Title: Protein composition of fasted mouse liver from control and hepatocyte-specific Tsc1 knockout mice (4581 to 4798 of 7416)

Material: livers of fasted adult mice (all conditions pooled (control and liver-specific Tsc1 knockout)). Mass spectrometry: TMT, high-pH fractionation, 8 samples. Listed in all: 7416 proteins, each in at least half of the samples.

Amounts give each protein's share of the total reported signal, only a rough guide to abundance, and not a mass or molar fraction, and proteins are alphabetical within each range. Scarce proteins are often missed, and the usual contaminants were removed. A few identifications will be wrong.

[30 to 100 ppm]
Uncharacterized protein KIAA0930 homolog (5031439G07Rik); 1-acyl-sn-glycerol-3-phosphate acyltransferase alpha (Agpat1); 1-acyl-sn-glycerol-3-phosphate acyltransferase epsilon (Agpat5); A-kinase anchor protein 8-like (Akap8l); Chitobiosyldiphosphodolichol beta-mannosyltransferase (Alg1); UDP-N-acetylglucosamine transferase subunit ALG14 (Alg14); Alpha-ketoglutarate-dependent dioxygenase alkB homolog 3 (Alkbh3); Polyunsaturated fatty acid lipoxygenase ALOX12 (Alox12); Angiopoietin-related protein 3 (Angptl3); Apoptotic protease-activating factor 1 (Apaf1); Aquaporin-1 (Aqp1); Armadillo repeat-containing protein 6 (Armc6); Arpin (Arpin); Activating signal cointegrator 1 complex subunit 2 (Ascc2); Renin receptor (Atp6ap2); Beclin-1 (Becn1); E3 ubiquitin-protein ligase CBL (Cbl); Coiled-coil domain-containing protein 127 (Ccdc127).
CD151 antigen (Cd151); CD47 antigen (Rh-related antigen, integrin-associated signal transducer) (Cd47); CD9 antigen (Cd9); Hsp90 co-chaperone Cdc37-like 1 (Cdc37l1); Serine/threonine-protein kinase MRCK alpha (Cdc42bpa); Centromere-associated protein E (Cenpe); Rab proteins geranylgeranyltransferase component A 1 (Chm); Cold-inducible RNA-binding protein (Cirbp); C-type lectin domain family 2 member D (Clec2d); Polyribonucleotide 5'-hydroxyl-kinase Clp1 (Clp1); Collectin-11 (Colec11); Cytoplasmic polyadenylation element-binding protein 4 (Cpeb4); Cleavage and polyadenylation specificity factor subunit 7 (Cpsf7); Gamma-crystallin N (Crygn); Casein kinase I isoform gamma-3 (Csnk1g3/Csnk1g2); RNA polymerase II subunit A C-terminal domain phosphatase (Ctdp1); Carboxy-terminal domain RNA polymerase II polypeptide A small phosphatase 1 (Ctdsp1); Leydig cell tumor 10 kDa protein homolog (D8Ertd738e).
DET1- and DDB1-associated protein 1 (Dda1); Probable ATP-dependent RNA helicase DDX41 (Ddx41); Probable ATP-dependent RNA helicase DDX47 (Ddx47); DENN domain-containing protein 11 (Dennd11); Dehydrogenase/reductase SDR family member 13 (Dhrs13); Dehydrogenase/reductase SDR family member 9 (Dhrs9); Putative pre-mRNA-splicing factor ATP-dependent RNA helicase DHX32 (Dhx32); ATP-dependent RNA helicase DHX8 (Dhx8); Dermatopontin (Dpt); Deoxyuridine 5'-triphosphate nucleotidohydrolase (Dut); Probable rRNA-processing protein EBP2 (Ebna1bp2); 3-beta-hydroxysteroid-Delta(8),Delta(7)-isomerase (Ebp); Ethanolamine kinase 1 (Etnk1); RNA 2'-O-methyltransferase FBLL1 (Fbll1); FERRY endosomal RAB5 effector complex subunit 3 (Ferry3); FUN14 domain-containing protein 2 (Fundc2); Frataxin, mitochondrial (Fxn); Gamma-aminobutyric acid receptor-associated protein-like 2 (Gabarapl2).
Polypeptide N-acetylgalactosaminyltransferase 1 (Galnt1); GRB2-associated and regulator of MAPK protein (Garem1); D-glucuronyl C5-epimerase (Glce); Glutaminase kidney isoform, mitochondrial (Gls); Golgin subfamily A member 7 (Golga7); Integral membrane protein GPR180 (Gpr180); GRAM domain-containing protein 2B (Gramd2b); H-2 class II histocompatibility antigen, A beta chain (H2-Ab1); Probable helicase with zinc finger domain (Helz); E3 ubiquitin-protein ligase HERC2 (Herc2); Adenosine 5'-monophosphoramidase HINT3 (Hint3); Heterogeneous nuclear ribonucleoprotein H3 (Hnrnph3); Homer protein homolog 1 (Homer1); Heat shock 70 kDa protein 12B (Hspa12b); Hyaluronidase-2 (Hyal2); Ig heavy chain V region T601 (Ighv4-1); Immunoglobulin kappa variable 4-57 (Igkv4-57); Immunoglobulin kappa variable 6-14 (Igkv6-14).
Immunoglobulin kappa variable 6-15 (Igkv6-15); Pro-interleukin-16 (Il16); Inhibin beta C chain (Inhbc); Phosphatidylinositide phosphatase SAC2 (Inpp5f); Phosphatidylinositol 3,4,5-trisphosphate 5-phosphatase 2 (Inppl1); Inositol hexakisphosphate kinase 1 (Ip6k1); Interferon regulatory factor 6 (Irf6); Integrin alpha-3 (Itga3); Histone acetyltransferase KAT8 (Kat8); Potassium channel tetramerisation domain containing 12b (Kctd12b); Lysine-specific demethylase 3B (Kdm3b); Leucine carboxyl methyltransferase 1 (Lcmt1); Hepatic triacylglycerol lipase (Lipc); LRAT domain containing 1 (Lratd2); Leucine-rich HEV glycoprotein (Lrg1); Mitogen-activated protein kinase kinase kinase 20 (Map3k20); Microtubule-associated protein tau (Mapt); MARCKS-related protein (Marcksl1).
Cell surface glycoprotein MUC18 (Mcam); DNA replication licensing factor MCM2 (Mcm2); DNA replication licensing factor MCM5 (Mcm5); Microfibril-associated glycoprotein 4 (Mfap4); Mitochondrial fission factor (Mff); MICOS complex subunit Mic10 (Micos10); MICOS complex subunit MIC13 (Micos13); Mitochondrial dynamics protein MID51 (Mief1); MIF4G domain-containing protein (Mif4gd); Vacuolar fusion protein MON1 homolog A (Mon1a); Large ribosomal subunit protein uL30m (Mrpl30); Large ribosomal subunit protein mL43 (Mrpl43); Large ribosomal subunit protein mL48 (Mrpl48); Small ribosomal subunit protein uS10m (Mrps10); Large ribosomal subunit protein mL66 (Mrps18a); Small ribosomal subunit protein mS33 (Mrps33); Phosphatidylinositol-3,5-bisphosphate 3-phosphatase MTMR2 (Mtmr2); Major urinary protein 10 (Mup10).
Nuclear cap-binding protein subunit 2 (Ncbp2); Nuclear factor 1 B-type (Nfib); Nuclear factor 1 X-type (Nfix); Nuclear factor NF-kappa-B p100 subunit (Nfkb2); 60S ribosome subunit biogenesis protein NIP7 homolog (Nip7); Nucleolar complex protein 2 homolog (Noc2l); Nitric oxide synthase 3 (Nos3); Neurogenic locus notch homolog protein 2 (Notch2); COUP transcription factor 2 (Nr2f2/Nr2f1); Nuclear speckle splicing regulatory protein 1 (Nsrp1); NudC domain-containing protein 3 (Nudcd3); Uridine diphosphate glucose pyrophosphatase NUDT14 (Nudt14); Nucleoside diphosphate-linked moiety X motif 6 (Nudt6); OTU domain-containing protein 7B (Otud7b); Pyroglutamyl-peptidase 1 (Pgpep1); Phagosome assembly factor 1 (Phaf1); Phosphatidylinositol 4,5-bisphosphate 3-kinase catalytic subunit alpha isoform (Pik3ca); Phosphatidylinositol 5-phosphate 4-kinase type-2 alpha (Pip4k2a).
Type 2 phosphatidylinositol 4,5-bisphosphate 4-phosphatase (Pip4p2); Membrane-associated phosphatidylinositol transfer protein 2 (Pitpnm2); Plexin-C1 (Plxnc1); DNA-directed RNA polymerase II subunit RPB4 (Polr2d); DNA-directed RNA polymerase II subunit RPB7 (Polr2g); Chemokine subfamily B Cys-X-Cys (Ppbp); Peptidyl-prolyl cis-trans isomerase E (Ppie); Phostensin (Ppp1r18); Serine/threonine-protein phosphatase 6 regulatory subunit 2 (Ppp6r2); cGMP-dependent protein kinase 1 (Prkg1); Interferon-inducible double-stranded RNA-dependent protein kinase activator A (Prkra); Phosphoserine phosphatase (Psph); Phosphatidylglycerophosphatase and protein-tyrosine phosphatase 1 (Ptpmt1); tRNA pseudouridine synthase Pus10 (Pus10); Rab-like protein 3 (Rabl3); RB1-inducible coiled-coil protein 1 (Rb1cc1); RNA binding motif protein 6 (Rbm6); Rabenosyn-5 (Rbsn).
RCC1 and BTB domain-containing protein 2 (Rcbtb2); Ribonuclease H2 subunit A (Rnaseh2a); Replication protein A 32 kDa subunit (Rpa2); Regulation of nuclear pre-mRNA domain-containing protein 2 (Rprd2); Small ribosomal subunit protein eS27 (Rps27); Small ribosomal subunit protein eS28 (Rps28); RNA 3'-terminal phosphate cyclase (RtcA); Saccharopine dehydrogenase-like oxidoreductase (Sccpdh); Selenocysteine insertion sequence-binding protein 2-like (Secisbp2l); Semaphorin-4A (Sema4a); Septin-8 (Septin8); Swi5-dependent recombination DNA repair protein 1 homolog (Sfr1); Sideroflexin-3 (Sfxn3); Slc17a3; Solute carrier family 23 member 1 (Slc23a1); Proton-coupled zinc antiporter SLC30A1 (Slc30a1); Proton-coupled zinc antiporter SLC30A9, mitochondrial (Slc30a9); Nucleotide sugar transporter SLC35D1 (Slc35d1).
Equilibrative nucleobase transporter 1 (Slc43a3); Multidrug and toxin extrusion protein 1 (Slc47a1); Small integral membrane protein 12 (Smim12); Secreted phosphoprotein 24 (Spp2); Serine palmitoyltransferase 1 (Sptlc1); Splicing regulatory glutamine/lysine-rich protein 1 (Srek1); Serine/arginine-rich splicing factor 9 (Srsf9); CMP-N-acetylneuraminate-beta-1,4-galactoside alpha-2,3-sialyltransferase (St3gal3); Signal transducer and activator of transcription 5B (Stat5b); Serine/threonine-protein kinase 25 (Stk25); KICSTOR complex protein SZT2 (Szt2); TBC domain-containing protein kinase-like protein (Tbck); Transcription elongation factor, mitochondrial (Tefm); Thyroid hormone-inducible hepatic protein (Thrsp); Translation machinery-associated protein 16 (Tma16); Transmembrane protein 102 (Tmem102); Transmembrane protein 11, mitochondrial (Tmem11); TATA element modulatory factor (Tmf1).
Trafficking protein particle complex subunit 9 (Trappc9); E3 ubiquitin-protein ligase TRIM32 (Trim32); Triple functional domain protein (Trio); tRNA (guanine(26)-N(2))-dimethyltransferase (Trmt1); tRNA (guanine(27)-N(2))-dimethyltransferase (Trmt1l); Tetratricopeptide repeat protein 39A (Ttc39a); Speckle targeted PIP5K1A-regulated poly(A) polymerase (Tut1); Ubiquitin-associated protein 1 (Ubap1); Ubiquitin-conjugating enzyme E2 J1 (Ube2j1); Ubiquitin-conjugating enzyme E2 R2 (Ube2r2); UDP-glucuronosyltransferase (Ugt1a6b); Vitamin K epoxide reductase complex subunit 1 (Vkorc1); Vitamin K epoxide reductase complex subunit 1-like protein 1 (Vkorc1l1); Vacuolar protein sorting-associated protein 37A (Vps37a); WD repeat-containing protein 5 (Wdr5); NEDD4-like E3 ubiquitin-protein ligase WWP2 (Wwp2); YTH domain-containing protein 1 (Ythdc1); Z-DNA-binding protein 1 (Zbp1).
AN1-type zinc finger protein 6 (Zfand6); Zinc finger protein 800 (Znf800); E3 ubiquitin-protein ligase ZNRF2 (Znrf2).

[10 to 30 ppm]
Dynactin subunit 6 (Dctn6); Dedicator of cytokinesis protein 2 (Dock2); Dedicator of cytokinesis protein 8 (Dock8); Dipeptidase 1 (Dpep1); ESF1 homolog (Esf1); Insulin-like growth factor-binding protein 4 (Igfbp4); Ig kappa chain V-III region PC 2880/PC 1229 (Igkv3-2); Integrator complex subunit 10 (Ints10); Small ribosomal subunit protein bS1m (Mrps28); Rho-related GTP-binding protein RhoC (Rhoc); RNA polymerase II-associated protein 1 (Rpap1); Protein S100-A6 (S100a6); TP53-regulated inhibitor of apoptosis 1 (Triap1); V-set and immunoglobulin domain containing 4 (Vsig4); Protein YIPF5 (Yipf5); YTH domain-containing family protein 2 (Ythdf2); Zinc finger CCCH type containing 7 A (Zc3h7a).